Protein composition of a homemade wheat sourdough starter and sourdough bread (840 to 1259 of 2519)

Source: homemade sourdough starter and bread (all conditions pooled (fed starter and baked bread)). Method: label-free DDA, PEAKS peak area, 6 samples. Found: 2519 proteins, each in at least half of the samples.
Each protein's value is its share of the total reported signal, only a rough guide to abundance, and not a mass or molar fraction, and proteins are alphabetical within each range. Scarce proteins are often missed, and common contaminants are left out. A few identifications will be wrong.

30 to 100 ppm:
gene	protein	matched_species
A0A3B5Y350	Inhibitor I9 domain-containing protein	Triticum aestivum
CAMPLR22A2D_LOCUS1603	Strictosidine synthase conserved region domain-containing protein	Triticum aestivum
CFC21_015612	Cysteine proteinase inhibitor	Triticum aestivum
CFC21_019128	AAA+ ATPase domain-containing protein	Triticum aestivum
CFC21_022500	Strictosidine synthase conserved region domain-containing protein	Triticum aestivum
CFC21_039758	Malate dehydrogenase	Triticum aestivum
CFC21_057865	LL-diaminopimelate aminotransferase	Triticum aestivum
CFC21_068063	Uncharacterized protein	Triticum aestivum
CFC21_068757	Dolichyl-diphosphooligosaccharide--protein glycosyltransferase subunit 1	Triticum aestivum
CFC21_097084	Ubiquitin receptor RAD23	Triticum aestivum
CFC21_097817	Ribosomal protein	Triticum aestivum
LOC123403294	26S proteasome non-ATPase regulatory subunit 2 homolog	Hordeum vulgare
LOC123411788	Bifunctional inhibitor/plant lipid transfer protein/seed storage helical domain-containing protein	Hordeum vulgare
LOC123413604	Polygalacturonase	Hordeum vulgare
LOC123426109	H(+)-exporting diphosphatase	Hordeum vulgare
LOC123427932	AAA+ ATPase domain-containing protein	Hordeum vulgare
LOC123428309	Predicted protein	Hordeum vulgare
LOC123444722	tRNA-binding domain-containing protein	Hordeum vulgare
LOC123452599	Predicted protein	Hordeum vulgare
LOC543264	Polyadenylate-binding protein	Triticum aestivum
RPL20_2	60S ribosomal protein L20	Maudiozyma exigua
RPL6A	Large ribosomal subunit protein eL6A	Saccharomyces cerevisiae
rpsJ	Small ribosomal subunit protein uS10	Fructilactobacillus sanfranciscensis
TDEL0B02930	60S ribosomal protein L21-A	Torulaspora delbrueckii
WICANDRAFT_104224	Ribosomal protein L30 ferredoxin-like fold domain-containing protein	Wickerhamomyces anomalus

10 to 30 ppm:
symbol	protein_name	matched_species
A0A3B5XWM4	Acyl-coenzyme A oxidase 4 peroxisomal	Triticum aestivum
A0A3B5Y052	Knottin scorpion toxin-like domain-containing protein	Triticum aestivum
A0A3B6B623	D-3-phosphoglycerate dehydrogenase	Triticum aestivum
A0A3B6CH63	40S ribosomal protein S18	Triticum aestivum
A0A3B6NIJ7	Protein disulfide-isomerase	Triticum aestivum
A0A3B6PF71	Uncharacterized protein	Triticum aestivum
A0A3B6QC70	Uncharacterized protein	Triticum aestivum
A0A8I6WEQ3	Uncharacterized protein	Hordeum vulgare
A0A8I6YCK0	Bifunctional inhibitor/plant lipid transfer protein/seed storage helical domain-containing protein	Hordeum vulgare
A0A8I6YFU0	RNA helicase	Hordeum vulgare
A0A8I6YNZ7	S-(hydroxymethyl)glutathione dehydrogenase	Hordeum vulgare
A0A8I7B6W3	Serpin domain-containing protein	Hordeum vulgare
ACO1	Aconitate hydratase, mitochondrial	Saccharomyces cerevisiae
ADF6	Actin-depolymerizing factor 6	Triticum aestivum
ADK1	Adenylate kinase	Saccharomyces cerevisiae
ANB1	Eukaryotic translation initiation factor 5A-2	Saccharomyces cerevisiae
AO440_000056	60S ribosomal protein L30	Candida glabrata
AO440_000135	40S ribosomal protein S8	Candida glabrata
AO440_000291	Ketol-acid reductoisomerase mitochondrial	Candida glabrata
AO440_000343	60S ribosomal protein L4-A	Candida glabrata
AO440_000485	Adenosylhomocysteinase	Candida glabrata
AO440_000985	60S ribosomal protein L8	Candida glabrata
AO440_001685	Heat shock protein SSQ1 mitochondrial	Candida glabrata
AO440_001844	60S ribosomal protein L9-B	Candida glabrata
AO440_001918	40S ribosomal protein S5	Candida glabrata
AO440_001920	ATP synthase subunit beta	Candida glabrata
AO440_002404	Heat shock protein SSC1 mitochondrial	Candida glabrata
AO440_002589	Glycerol-1-phosphate phosphohydrolase 1	Candida glabrata
AO440_002799	40S ribosomal protein S25	Candida glabrata
AO440_003531	60S ribosomal protein L27	Candida glabrata
AO440_004022	60S ribosomal protein L25	Candida glabrata
ATP2	ATP synthase subunit beta	Maudiozyma exigua
CaM13-7A	Calmodulin	Triticum aestivum
CAMPLR22A2D_LOCUS1521	40S ribosomal protein S6	Triticum aestivum
CAMPLR22A2D_LOCUS1579	Small ribosomal subunit protein uS2	Triticum aestivum
CAMPLR22A2D_LOCUS2370	ATP synthase F1 complex delta/epsilon subunit N-terminal domain-containing protein	Triticum aestivum
CAMPLR22A2D_LOCUS2465	Cytochrome c domain-containing protein	Triticum aestivum
CAMPLR22A2D_LOCUS2519	Succinate dehydrogenase [ubiquinone] flavoprotein subunit mitochondrial	Triticum aestivum
CAMPLR22A2D_LOCUS2587	alanine transaminase	Triticum aestivum
CAMPLR22A2D_LOCUS3112	NADH:flavin oxidoreductase/NADH oxidase N-terminal domain-containing protein	Triticum aestivum
CAMPLR22A2D_LOCUS339	dihydrolipoyllysine-residue succinyltransferase	Triticum aestivum
CAMPLR22A2D_LOCUS630	Tr-type G domain-containing protein	Triticum aestivum
CFC21_005808	LL-diaminopimelate aminotransferase	Triticum aestivum
CFC21_005918	Dihydrolipoyl dehydrogenase	Triticum aestivum
CFC21_006460	Nascent polypeptide-associated complex subunit beta	Triticum aestivum
CFC21_007069	Uncharacterized protein	Triticum aestivum
CFC21_008362	26S proteasome non-ATPase regulatory subunit 1 homolog	Triticum aestivum
CFC21_008470	Uncharacterized protein	Triticum aestivum
CFC21_008540	Uncharacterized protein	Triticum aestivum
CFC21_008866	60S ribosomal protein L37a	Triticum aestivum
CFC21_009248	Glucose-1-phosphate adenylyltransferase	Triticum aestivum
CFC21_009670	Single-stranded DNA binding protein Ssb-like OB fold domain-containing protein	Triticum aestivum
CFC21_009749	Knottin scorpion toxin-like domain-containing protein	Triticum aestivum
CFC21_012372	Uncharacterized protein	Triticum aestivum
CFC21_013025	Thioredoxin	Triticum aestivum
CFC21_013929	Acetohydroxy-acid reductoisomerase	Triticum aestivum
CFC21_014703	TATA-binding protein interacting (TIP20) domain-containing protein	Triticum aestivum
CFC21_015361	PH domain-containing protein	Triticum aestivum
CFC21_016063	Stress-response A/B barrel domain-containing protein	Triticum aestivum
CFC21_016122	CBS domain-containing protein	Triticum aestivum
CFC21_016442	UspA domain-containing protein	Triticum aestivum
CFC21_016965	alanine transaminase	Triticum aestivum
CFC21_018691	Uncharacterized protein	Triticum aestivum
CFC21_019876	Ubiquitin-conjugating enzyme	Triticum aestivum
CFC21_021340	Lactoylglutathione lyase	Triticum aestivum
CFC21_023861	1 4-alpha-glucan branching enzyme	Triticum aestivum
CFC21_024021	Glyceraldehyde-3-phosphate dehydrogenase	Triticum aestivum
CFC21_024148	Amine oxidase	Triticum aestivum
CFC21_026162	Plant antimicrobial peptide domain-containing protein	Triticum aestivum
CFC21_026719	3-isopropylmalate dehydrogenase	Triticum aestivum
CFC21_026731	inorganic diphosphatase	Triticum aestivum
CFC21_026851	Chitin-binding type-1 domain-containing protein	Triticum aestivum
CFC21_031878	Aldehyde dehydrogenase domain-containing protein	Triticum aestivum
CFC21_035334	3'-5' exonuclease domain-containing protein	Triticum aestivum
CFC21_035366	Uncharacterized protein	Triticum aestivum
CFC21_035942	Histone H2A/H2B/H3 domain-containing protein	Triticum aestivum
CFC21_036299	glutathione transferase	Triticum aestivum
CFC21_036329	Aspartate aminotransferase	Triticum aestivum
CFC21_037091	RRM domain-containing protein	Triticum aestivum
CFC21_037488	Dolichyl-diphosphooligosaccharide--protein glycosyltransferase subunit 2	Triticum aestivum
CFC21_037506	Obg-like ATPase 1	Triticum aestivum
CFC21_037735	Knottin scorpion toxin-like domain-containing protein	Triticum aestivum
CFC21_038018	Peptidase A1 domain-containing protein	Triticum aestivum
CFC21_038775	Uncharacterized protein	Triticum aestivum
CFC21_039549	14-3-3 domain-containing protein	Triticum aestivum
CFC21_040828	Single-stranded DNA binding protein Ssb-like OB fold domain-containing protein	Triticum aestivum
CFC21_041054	26s proteasome non-ATPase regulatory subunit	Triticum aestivum
CFC21_041695	Purple acid phosphatase	Triticum aestivum
CFC21_042003	Phytocyanin domain-containing protein	Triticum aestivum
CFC21_042267	Aspartate aminotransferase	Triticum aestivum
CFC21_042541	Bifunctional inhibitor/plant lipid transfer protein/seed storage helical domain-containing protein	Triticum aestivum
CFC21_044243	Uncharacterized protein	Triticum aestivum
CFC21_046565	DJ-1/PfpI domain-containing protein	Triticum aestivum
CFC21_047004	EF-hand domain-containing protein	Triticum aestivum
CFC21_047786	ATP synthase subunit beta	Triticum aestivum
CFC21_048407	Bifunctional inhibitor/plant lipid transfer protein/seed storage helical domain-containing protein	Triticum aestivum
CFC21_048552	tRNA-binding domain-containing protein	Triticum aestivum
CFC21_048710	Osmotin-like protein	Triticum aestivum
CFC21_050940	alanine--glyoxylate transaminase	Triticum aestivum
CFC21_050996	DNA/RNA-binding protein Alba-like domain-containing protein	Triticum aestivum
CFC21_051143	Uncharacterized protein	Triticum aestivum
CFC21_051460	Heat shock protein 70	Triticum aestivum
CFC21_051585	Coatomer subunit gamma	Triticum aestivum
CFC21_051794	UDP-glucuronate decarboxylase	Triticum aestivum
CFC21_051928	Gamma-interferon-inducible lysosomal thiol reductase	Triticum aestivum
CFC21_051949	AAA+ ATPase domain-containing protein	Triticum aestivum
CFC21_052455	CCT-theta	Triticum aestivum
CFC21_052473	Eukaryotic translation initiation factor 3 subunit I	Triticum aestivum
CFC21_052820	Protein transport protein Sec24-like CEF	Triticum aestivum
CFC21_053213	dihydrolipoyllysine-residue succinyltransferase	Triticum aestivum
CFC21_053807	monodehydroascorbate reductase (NADH)	Triticum aestivum
CFC21_053830	Ribosomal protein	Triticum aestivum
CFC21_056931	Proteasome subunit beta	Triticum aestivum
CFC21_057146	Saposin B-type domain-containing protein	Triticum aestivum
CFC21_058031	VOC domain-containing protein	Triticum aestivum
CFC21_058065	Bacterial surface antigen (D15) domain-containing protein	Triticum aestivum
CFC21_058254	26S proteasome regulatory subunit RPN10	Triticum aestivum
CFC21_059781	Clp R domain-containing protein	Triticum aestivum
CFC21_060041	Formate dehydrogenase mitochondrial	Triticum aestivum
CFC21_060218	Cysteine proteinase inhibitor	Triticum aestivum
CFC21_062367	Purple acid phosphatase	Triticum aestivum
CFC21_062794	SMP domain-containing protein	Triticum aestivum
CFC21_064204	Knottin scorpion toxin-like domain-containing protein	Triticum aestivum
CFC21_064543	Osmotin-like protein	Triticum aestivum
CFC21_065019	Actin	Triticum aestivum
CFC21_065088	2-isopropylmalate synthase	Triticum aestivum
CFC21_065882	aldehyde dehydrogenase (NAD(+))	Triticum aestivum
CFC21_066090	Thioredoxin domain-containing protein	Triticum aestivum
CFC21_066174	Uncharacterized protein	Triticum aestivum
CFC21_066359	Eukaryotic translation initiation factor 3 subunit E	Triticum aestivum
CFC21_067048	Proteasome subunit alpha type	Triticum aestivum
CFC21_067765	aspartate-semialdehyde dehydrogenase	Triticum aestivum
CFC21_069551	Alpha-galactosidase	Triticum aestivum
CFC21_069627	SMP domain-containing protein	Triticum aestivum
CFC21_070605	Heat shock protein 70	Triticum aestivum
CFC21_071852	formate--tetrahydrofolate ligase	Triticum aestivum
CFC21_072000	Glucose-6-phosphate isomerase	Triticum aestivum
CFC21_072045	Histidine kinase/HSP90-like ATPase domain-containing protein	Triticum aestivum
CFC21_072354	60S ribosomal protein L32	Triticum aestivum
CFC21_072418	Proteasome subunit beta	Triticum aestivum
CFC21_073837	40S ribosomal protein S12	Triticum aestivum
CFC21_074920	Bifunctional inhibitor/plant lipid transfer protein/seed storage helical domain-containing protein	Triticum aestivum
CFC21_075178	Pectinesterase inhibitor domain-containing protein	Triticum aestivum
CFC21_078123	SHSP domain-containing protein	Triticum aestivum
CFC21_078768	Late embryogenesis abundant protein LEA-2 subgroup domain-containing protein	Triticum aestivum
CFC21_079561	X8 domain-containing protein	Triticum aestivum
CFC21_079732	Succinate dehydrogenase [ubiquinone] flavoprotein subunit mitochondrial	Triticum aestivum
CFC21_079843	Endoplasmic reticulum vesicle transporter C-terminal domain-containing protein	Triticum aestivum
CFC21_079984	40S ribosomal protein S18	Triticum aestivum
CFC21_080524	60S ribosomal protein L36	Triticum aestivum
CFC21_081998	Prolamin	Triticum aestivum
CFC21_082570	Histone H2A	Triticum aestivum
CFC21_084393	dihydropyrimidine dehydrogenase (NADP(+))	Triticum aestivum
CFC21_085156	Proliferating cell nuclear antigen	Triticum aestivum
CFC21_085411	T-complex protein 1 subunit zeta	Triticum aestivum
CFC21_085744	STI1 domain-containing protein	Triticum aestivum
CFC21_085745	Protein disulfide-isomerase	Triticum aestivum
CFC21_087119	Proteasome subunit alpha type	Triticum aestivum
CFC21_088464	Adenosine kinase	Triticum aestivum
CFC21_089633	AAA+ ATPase domain-containing protein	Triticum aestivum
CFC21_092214	Phosphoglycerate kinase	Triticum aestivum
CFC21_092756	Osmotin-like protein	Triticum aestivum
CFC21_096551	Ribosomal protein L35A	Triticum aestivum
CFC21_096594	Dolichyl-diphosphooligosaccharide--protein glycosyltransferase subunit 3	Triticum aestivum
CFC21_096733	FAD/NAD(P)-binding domain-containing protein	Triticum aestivum
CFC21_096908	CS domain-containing protein	Triticum aestivum
CFC21_097430	Caffeoyl-CoA O-methyltransferase	Triticum aestivum
CFC21_097475	glycerophosphodiester phosphodiesterase	Triticum aestivum
CFC21_097622	Uncharacterized protein	Triticum aestivum
CFC21_098223	Ribosomal protein P1	Triticum aestivum
CFC21_098424	HMA domain-containing protein	Triticum aestivum
CFC21_099360	T-complex protein 1 subunit delta	Triticum aestivum
CFC21_099594	Bifunctional inhibitor/plant lipid transfer protein/seed storage helical domain-containing protein	Triticum aestivum
CFC21_099724	Bifunctional inhibitor/plant lipid transfer protein/seed storage helical domain-containing protein	Triticum aestivum
CFC21_099953	Bifunctional inhibitor/plant lipid transfer protein/seed storage helical domain-containing protein	Triticum aestivum
CFC21_100022	Thioredoxin domain-containing protein	Triticum aestivum
CFC21_101553	Uncharacterized protein	Triticum aestivum
CFC21_101604	3-oxoacyl-[acyl-carrier-protein] synthase	Triticum aestivum
CFC21_101611	20 kDa chaperonin chloroplastic	Triticum aestivum
CFC21_101722	Serpin domain-containing protein	Triticum aestivum
CFC21_103491	T-complex protein 1 subunit gamma	Triticum aestivum
CFC21_104824	Ubiquitin-like domain-containing protein	Triticum aestivum
CFC21_105207	Uncharacterized protein	Triticum aestivum
CFC21_105563	Purple acid phosphatase	Triticum aestivum
CFC21_106404	Sucrose:sucrose 1-fructosyltransferase	Triticum aestivum
CFC21_106408	Sucrose:fructan 6-fructosyltransferase	Triticum aestivum
CFC21_107399	Ubiquitin-like modifier-activating enzyme 5	Triticum aestivum
CFC21_107719	Pullulanase	Triticum aestivum
CFC21_108797	20 kDa chaperonin, chloroplastic	Triticum aestivum
CFC21_109079	glycine--tRNA ligase	Triticum aestivum
CFC21_110841	Bifunctional inhibitor/plant lipid transfer protein/seed storage helical domain-containing protein	Triticum aestivum
CFC21_111209	PA domain-containing protein	Triticum aestivum
CFC21_111586	C2 domain-containing protein	Triticum aestivum
EIF6	Eukaryotic translation initiation factor 6	Hordeum vulgare
F2DGP2	Predicted protein	Hordeum vulgare
F2E2L5	Predicted protein	Hordeum vulgare
FPR1	FK506-binding protein 1	Saccharomyces cerevisiae
GDH1	NADP-specific glutamate dehydrogenase 1	Saccharomyces cerevisiae
GLK1	Glucokinase-1	Saccharomyces cerevisiae
GND1	6-phosphogluconate dehydrogenase, decarboxylating 1	Saccharomyces cerevisiae
GPH1	Glycogen phosphorylase	Saccharomyces cerevisiae
GPM1	Phosphoglycerate mutase	Maudiozyma exigua
HSP104	Heat shock protein 104	Saccharomyces cerevisiae
HSP82	ATP-dependent molecular chaperone HSP82	Saccharomyces cerevisiae
HXK2	Hexokinase-2	Saccharomyces cerevisiae
ILV5	Ketol-acid reductoisomerase mitochondrial	Maudiozyma exigua
LOC100415839	Heat shock 70 kDa protein mitochondrial	Triticum aestivum
LOC100682509	Protein disulfide-isomerase	Triticum aestivum
LOC123044889	2-oxoadipate dioxygenase/decarboxylase	Triticum aestivum
LOC123045132	RRM domain-containing protein	Triticum aestivum
LOC123046929	Alpha-galactosidase	Triticum aestivum
LOC123053148	2-oxoglutarate dehydrogenase mitochondrial	Triticum aestivum
LOC123056120	DNA topoisomerase 2	Triticum aestivum
LOC123056153	Guanosine nucleotide diphosphate dissociation inhibitor	Triticum aestivum
LOC123078745	Ribokinase	Triticum aestivum
LOC123080097	Signal recognition particle subunit SRP72	Triticum aestivum
LOC123084736	CN hydrolase domain-containing protein	Triticum aestivum
LOC123086478	Saposin B-type domain-containing protein	Triticum aestivum
LOC123087101	Glutamine synthetase	Triticum aestivum
LOC123088402	6-phosphogluconate dehydrogenase decarboxylating	Triticum aestivum
LOC123098555	Uncharacterized protein	Triticum aestivum
LOC123101993	Alpha-galactosidase	Triticum aestivum
LOC123102381	adenine phosphoribosyltransferase	Triticum aestivum
LOC123128045	Peptidase M20 dimerisation domain-containing protein	Triticum aestivum
LOC123128998	acetyl-CoA C-acyltransferase	Triticum aestivum
LOC123138733	AAA+ ATPase domain-containing protein	Triticum aestivum
LOC123147320	MSP domain-containing protein	Triticum aestivum
LOC123147857	Reticulon-like protein	Triticum aestivum
LOC123151590	Uncharacterized protein	Triticum aestivum
LOC123158361	K Homology domain-containing protein	Triticum aestivum
LOC123172882	HMG box domain-containing protein	Triticum aestivum
LOC123180139	Ras-related protein Rab7	Triticum aestivum
LOC123182412	Bifunctional inhibitor/plant lipid transfer protein/seed storage helical domain-containing protein	Triticum aestivum
LOC123182643	Uncharacterized protein	Triticum aestivum
LOC123187500	Glucose-6-phosphate isomerase	Triticum aestivum
LOC123188854	alanine transaminase	Triticum aestivum
LOC123190330	glutathione transferase	Triticum aestivum
LOC123395492	UBC core domain-containing protein	Hordeum vulgare
LOC123396005	Trehalose 6-phosphate phosphatase	Hordeum vulgare
LOC123397407	aldehyde dehydrogenase (NAD(+))	Hordeum vulgare
LOC123398305	Polyadenylate-binding protein	Hordeum vulgare
LOC123398933	Glucose-6-phosphate isomerase	Hordeum vulgare
LOC123399072	Predicted protein	Hordeum vulgare
LOC123400037	Probable 6-phosphogluconolactonase	Hordeum vulgare
LOC123401718	dihydropyrimidine dehydrogenase (NADP(+))	Hordeum vulgare
LOC123401832	UspA domain-containing protein	Hordeum vulgare
LOC123402857	Predicted protein	Hordeum vulgare
LOC123403449	Predicted protein	Hordeum vulgare
LOC123403853	ADP/ATP translocase	Hordeum vulgare
LOC123406375	T-complex protein 1 subunit zeta	Hordeum vulgare
LOC123407417	dihydroxy-acid dehydratase	Hordeum vulgare
LOC123407638	Uncharacterized protein	Hordeum vulgare
LOC123407639	Reticulon-like protein	Hordeum vulgare
LOC123407848	AAA+ ATPase domain-containing protein	Hordeum vulgare
LOC123407853	Predicted protein	Hordeum vulgare
LOC123407855	20 kDa chaperonin chloroplastic	Hordeum vulgare
LOC123407903	transaldolase	Hordeum vulgare
LOC123409945	Alpha-galactosidase	Hordeum vulgare
LOC123409985	Pyruvate dehydrogenase E1 component subunit beta	Hordeum vulgare
LOC123410078	Eukaryotic translation initiation factor 4C	Hordeum vulgare
LOC123410355	Uncharacterized protein	Hordeum vulgare
LOC123411206	K Homology domain-containing protein	Hordeum vulgare
LOC123411428	Bifunctional inhibitor/plant lipid transfer protein/seed storage helical domain-containing protein	Hordeum vulgare
LOC123411871	Carbonic anhydrase	Hordeum vulgare
LOC123412174	Cupin type-1 domain-containing protein	Hordeum vulgare
LOC123413068	peptidylprolyl isomerase	Hordeum vulgare
LOC123413086	Protein kinase domain-containing protein	Hordeum vulgare
LOC123413238	T-complex protein 1 subunit gamma	Hordeum vulgare
LOC123413532	EGF-like calcium-binding domain-containing protein	Hordeum vulgare
LOC123413551	Glyceraldehyde-3-phosphate dehydrogenase	Hordeum vulgare
LOC123413574	glycine--tRNA ligase	Hordeum vulgare
LOC123417859	26S proteasome non-ATPase regulatory subunit 1 homolog	Hordeum vulgare
LOC123424567	Tr-type G domain-containing protein	Hordeum vulgare
LOC123425175	GOLD domain-containing protein	Hordeum vulgare
LOC123425749	UspA domain-containing protein	Hordeum vulgare
LOC123426077	Dihydrolipoyl dehydrogenase	Hordeum vulgare
LOC123426353	alanine transaminase	Hordeum vulgare
LOC123426429	Acyl-coenzyme A oxidase	Hordeum vulgare
LOC123426549	2-oxoglutarate dehydrogenase mitochondrial	Hordeum vulgare
LOC123427208	Proliferating cell nuclear antigen	Hordeum vulgare
LOC123427367	STI1 domain-containing protein	Hordeum vulgare
LOC123427605	Uncharacterized protein	Hordeum vulgare
LOC123427666	26S proteasome non-ATPase regulatory subunit 1 homolog	Hordeum vulgare
LOC123427909	Predicted protein	Hordeum vulgare
LOC123428120	D-3-phosphoglycerate dehydrogenase	Hordeum vulgare
LOC123428270	Superoxide dismutase	Hordeum vulgare
LOC123428423	Calreticulin	Hordeum vulgare
LOC123428496	3-isopropylmalate dehydrogenase	Hordeum vulgare
LOC123430324	2-oxoadipate dioxygenase/decarboxylase	Hordeum vulgare
LOC123430330	SHSP domain-containing protein	Hordeum vulgare
LOC123430733	Uncharacterized protein	Hordeum vulgare
LOC123432356	Alpha-galactosidase	Hordeum vulgare
LOC123439097	4-hydroxy-7-methoxy-3-oxo-3 4-dihydro-2H-1 4-benzoxazin-2-yl glucosidebeta-D-glucosidase	Hordeum vulgare
LOC123440248	Phytocyanin domain-containing protein	Hordeum vulgare
LOC123440378	MPN domain-containing protein	Hordeum vulgare
LOC123441099	RanBD1 domain-containing protein	Hordeum vulgare
LOC123442681	Bifunctional inhibitor/plant lipid transfer protein/seed storage helical domain-containing protein	Hordeum vulgare
LOC123443132	Predicted protein	Hordeum vulgare
LOC123443298	Single-stranded DNA binding protein Ssb-like OB fold domain-containing protein	Hordeum vulgare
LOC123443424	Predicted protein	Hordeum vulgare
LOC123443692	Predicted protein	Hordeum vulgare
LOC123443698	Predicted protein	Hordeum vulgare
LOC123443983	Malate dehydrogenase	Hordeum vulgare
LOC123444247	Histone-binding protein RBBP4 N-terminal domain-containing protein	Hordeum vulgare
LOC123444485	glutathione transferase	Hordeum vulgare
LOC123444795	RRM domain-containing protein	Hordeum vulgare
LOC123445093	Signal recognition particle subunit SRP72	Hordeum vulgare
LOC123445184	Obg-like ATPase 1	Hordeum vulgare
LOC123445214	Small ubiquitin-related modifier	Hordeum vulgare
LOC123445639	Delta-1-pyrroline-5-carboxylate synthase	Hordeum vulgare
LOC123445656	Predicted protein	Hordeum vulgare
LOC123446858	Ribosomal protein	Hordeum vulgare
LOC123447161	protein-synthesizing GTPase	Hordeum vulgare
LOC123447304	Bifunctional inhibitor/plant lipid transfer protein/seed storage helical domain-containing protein	Hordeum vulgare
LOC123447696	Predicted protein	Hordeum vulgare
LOC123447739	dihydrolipoyllysine-residue succinyltransferase	Hordeum vulgare
LOC123447788	Serpin domain-containing protein	Hordeum vulgare
LOC123448545	CCT-theta	Hordeum vulgare
LOC123448864	LL-diaminopimelate aminotransferase	Hordeum vulgare
LOC123448871	AAA+ ATPase domain-containing protein	Hordeum vulgare
LOC123449334	Mitochondrial-processing peptidase subunit beta mitochondrial	Hordeum vulgare
LOC123449571	alanine--glyoxylate transaminase	Hordeum vulgare
LOC123450068	Clp R domain-containing protein	Hordeum vulgare
LOC123452349	aspartate-semialdehyde dehydrogenase	Hordeum vulgare
LOC123452830	Clathrin heavy chain	Hordeum vulgare
LOC123452928	Mitochondrial Rho GTPase	Hordeum vulgare
LOC123453071	Alpha-mannosidase	Hordeum vulgare
LOC123453163	Uncharacterized protein	Hordeum vulgare
LOC123453194	DUF3700 domain-containing protein	Hordeum vulgare
MDH1	Malate dehydrogenase, mitochondrial	Saccharomyces cerevisiae
MET6	5-methyltetrahydropteroyltriglutamate--homocysteine methyltransferase	Saccharomyces cerevisiae
MET6	5-methyltetrahydropteroyltriglutamate--homocysteine S-methyltransferase	Maudiozyma exigua
mt-4a	Metallothionein-like protein type 4	Hordeum vulgare
OYE2	NADPH dehydrogenase 2	Saccharomyces cerevisiae
P04725	Alpha/beta-gliadin A-V	Triticum aestivum
P04726	Alpha/beta-gliadin clone PW1215	Triticum aestivum
P81496	Allergen C-C	Triticum aestivum
P82977	Subtilisin-chymotrypsin inhibitor WSCI	Triticum aestivum
PER1	1-Cys peroxiredoxin PER1	Triticum aestivum
pgk	Phosphoglycerate kinase	Companilactobacillus paralimentarius
PGM2	Phosphoglucomutase 2	Saccharomyces cerevisiae
PMA1_1	Plasma membrane ATPase	Maudiozyma exigua
POR1	Non-selective voltage-gated ion channel 1	Saccharomyces cerevisiae
ptsI	Phosphoenolpyruvate-protein phosphotransferase	Lactiplantibacillus plantarum
PURA	Adenylosuccinate synthetase chloroplastic	Triticum aestivum
PURA	Adenylosuccinate synthetase chloroplastic	Hordeum vulgare
RNR4	Ribonucleoside-diphosphate reductase small chain 2	Saccharomyces cerevisiae
RPL22A	Large ribosomal subunit protein eL22A	Saccharomyces cerevisiae
RPL32	Large ribosomal subunit protein eL32	Saccharomyces cerevisiae
RPL38	Large ribosomal subunit protein eL38	Saccharomyces cerevisiae
rplE	Large ribosomal subunit protein uL5	Fructilactobacillus sanfranciscensis
rplK	Large ribosomal subunit protein uL11	Lactiplantibacillus plantarum
rplM	Large ribosomal subunit protein uL13	Lactiplantibacillus plantarum
rplV	Large ribosomal subunit protein uL22	Companilactobacillus paralimentarius
RPS12	40S ribosomal protein S12	Maudiozyma exigua
RPS14B	Small ribosomal subunit protein uS11B	Saccharomyces cerevisiae
RPS28B	Small ribosomal subunit protein eS28B	Saccharomyces cerevisiae
RPS29	Small ribosomal subunit protein uS14	Triticum aestivum
RPS7B	Small ribosomal subunit protein eS7B	Saccharomyces cerevisiae
RPS7_2	40S ribosomal protein S7	Maudiozyma exigua
rpsE	Small ribosomal subunit protein uS5	Lactiplantibacillus plantarum
rpsG	Small ribosomal subunit protein uS7	Amylolactobacillus amylophilus
rpsG	Small ribosomal subunit protein uS7	Lactiplantibacillus plantarum
rpsJ	Small ribosomal subunit protein uS10	Amylolactobacillus amylophilus
RTN1	Reticulon-like protein 1	Saccharomyces cerevisiae
SAH1	Adenosylhomocysteinase	Saccharomyces cerevisiae
SHM2	Serine hydroxymethyltransferase, cytosolic	Saccharomyces cerevisiae
TDEL0A02070	Guanine nucleotide-binding protein subunit beta-like protein	Torulaspora delbrueckii
TDEL0A04270	40S ribosomal protein S17-B	Torulaspora delbrueckii
TDEL0A06950	60S ribosomal protein L36	Torulaspora delbrueckii
TDEL0B01090	60S ribosomal protein L20	Torulaspora delbrueckii
TDEL0C01420	Heat shock protein SSC1 mitochondrial	Torulaspora delbrueckii
TDEL0C02950	ATP synthase subunit alpha	Torulaspora delbrueckii
TDEL0E01400	mannose-1-phosphate guanylyltransferase	Torulaspora delbrueckii
TDEL0E01840	Ketol-acid reductoisomerase mitochondrial	Torulaspora delbrueckii
TDEL0F02310	Plasma membrane ATPase	Torulaspora delbrueckii
TDEL0F03010	40S ribosomal protein S14	Torulaspora delbrueckii
TDEL0H00640	ATP synthase subunit beta	Torulaspora delbrueckii
TDEL0H02000	glycerol-1-phosphatase	Torulaspora delbrueckii
TKL1	Transketolase 1	Saccharomyces cerevisiae
TMA19	Translationally-controlled tumor protein homolog	Saccharomyces cerevisiae
TRAES_3BF072500040CFD_c1	Peroxidase	Triticum aestivum
tub3	Tubulin beta chain	Hordeum vulgare
tuf	Elongation factor Tu	Fructilactobacillus sanfranciscensis
tuf	Elongation factor Tu	Amylolactobacillus amylophilus
typA	Large ribosomal subunit assembly factor BipA	Lactiplantibacillus plantarum
VMA2	V-type proton ATPase subunit B	Saccharomyces cerevisiae
WICANDRAFT_24948	Plasma membrane ATPase	Wickerhamomyces anomalus
WICANDRAFT_26897	40S ribosomal protein S3	Wickerhamomyces anomalus
WICANDRAFT_46746	ATP-dependent RNA helicase eIF4A	Wickerhamomyces anomalus
WICANDRAFT_49613	ATP synthase subunit alpha	Wickerhamomyces anomalus
WICANDRAFT_78845	Ribosomal protein L19	Wickerhamomyces anomalus
WICANDRAFT_84106	ATP synthase subunit beta	Wickerhamomyces anomalus
YNR034W-A	Uncharacterized protein YNR034W-A	Saccharomyces cerevisiae
YPT7	Ypt/Rab-type GTPase YPT7	Saccharomyces cerevisiae